## Transcriptional regulator (BT_4375), Bacteroides thetaiotaomicron

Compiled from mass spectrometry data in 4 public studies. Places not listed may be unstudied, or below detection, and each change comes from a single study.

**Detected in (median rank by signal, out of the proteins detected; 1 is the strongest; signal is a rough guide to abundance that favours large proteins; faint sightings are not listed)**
  cultured cells (Bacteroides thetaiotaomicron with Agathobacter rectalis)	rank 840 of 2000 (1 study)
  cultured cells	rank 850 of 1900 (4 studies, 740 to 1200)

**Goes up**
  Bacteroides thetaiotaomicron VPI-5482 cultures in minimal medium | egg-white protein vs glucose as sole carbon source | 2× (n=3)
  Bacteroides thetaiotaomicron VPI-5482 cultures in minimal medium | mucin vs glucose as sole carbon source | 2.3× (n=3)
  Bacteroides thetaiotaomicron VPI-5482 cultures in minimal medium | soy protein vs glucose as sole carbon source | 2.6× (n=3)